**TCDM_13942 (Dynein light chain), Trypanosoma cruzi**

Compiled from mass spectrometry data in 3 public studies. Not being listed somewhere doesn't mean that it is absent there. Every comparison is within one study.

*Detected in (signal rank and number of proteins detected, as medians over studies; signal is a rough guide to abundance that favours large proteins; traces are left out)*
cultured cells  no. 50 of 1900 (1 study)
cultured cells  no. 340 of 3200 (3 studies, 73 to 1200)
cultured cells (Trypanosoma cruzi with Rattus norvegicus)  no. 1000 of 3100 (1 study)

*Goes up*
metacyclic trypomastigotes vs epimastigotes [Trypanosoma cruzi Sylvio X10 metacyclic trypomastigotes purified from culture vs Trypanosoma cruzi Sylvio X10 epimastigotes from axenic culture]: 1.5-fold (n=4)